== TMEM45A – Transmembrane protein 45A in Homo sapiens ==

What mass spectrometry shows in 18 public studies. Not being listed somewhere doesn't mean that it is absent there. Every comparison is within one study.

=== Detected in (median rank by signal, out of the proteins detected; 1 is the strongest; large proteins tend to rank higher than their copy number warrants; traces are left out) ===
- skin organoid epidermis	no. 1300 of 7100 (1 study)
- skin	no. 1500 of 4100 (4 studies, 1100 to 2200)
- granulosa cells	no. 2400 of 5700 (1 study)
- iPSC-derived cardioids	no. 3100 of 4600 (1 study)
- organotypic epidermis	no. 4000 of 6700 (1 study)
- Merkel cell carcinoma xenograft tumor (Homo sapiens with Mus musculus)	no. 7200 of 11000 (1 study)

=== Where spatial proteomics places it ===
- cytosol (UniProt gives membrane)	SGBS preadipocytes

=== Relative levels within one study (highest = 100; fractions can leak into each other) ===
- BT-549 cells 100, HCC1937 cells 92, HCC70 cells 68, HCC1954 cells 67, down to MCF7 cells 25
- SUM149PT cells 100, HCC1143 cells 21, MDA-MB-157 cells 20, HCC38 cells 19, down to MCF7 cells 9

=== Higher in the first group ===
- cultured human cells (FamC set); Torin vs DMSO: 1.5× (n=4)
- cultured human cells (FamB set); Torin plus ATR inhibitor vs Torin alone: 2.4× (n=4)
- proliferative early-passage human IMR90 lung fibroblasts; DMAG-17 (3 days) vs untreated: 2.8× (n=3)

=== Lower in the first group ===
- cultured human cells (FamC set); Torin plus CK2 inhibitor vs Torin alone: 1.9× (n=4)
- proliferative early-passage human IMR90 lung fibroblasts; Inflachromene (5 days) vs untreated: 3.6× (n=3)
- human induced pluripotent stem cells 201B7 vs human dermal fibroblasts HDF1388 in culture; iPSC 201B7 vs parental dermal fibroblasts: quantified only in Fibroblasts (n=3)

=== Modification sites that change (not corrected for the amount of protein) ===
- K263 ubiquitination (GlyGly on lysine) (Q9NWC5): human HepG2 cells stably transduced with lentivirus; serpinc1 overexpression vs control lentivirus: 2.2× higher (n=3)
- S271 phosphorylation (Q9NWC5): human RPE1 epithelial cells; DYRK1B-SFB overexpression (doxycycline, 36 h) vs DYRK1B control line: 1.4× lower (n=2)
- S271 phosphorylation (Q9NWC5): human RPE-1 retinal pigment epithelial cells; DYRK1A(WT)-SFB overexpression vs parental: 2.2× higher (n=4)
- S271 phosphorylation (Q9NWC5): human RPE-1 retinal pigment epithelial cells; kinase-dead DYRK1A(K188R)-SFB vs wild-type DYRK1A-SFB overexpression: 3.1× lower (n=4)
- S271 phosphorylation (Q9NWC5): human U2OS cells; SP600125 (10 µM, 48 h) vs DMSO: 3× higher (n=3)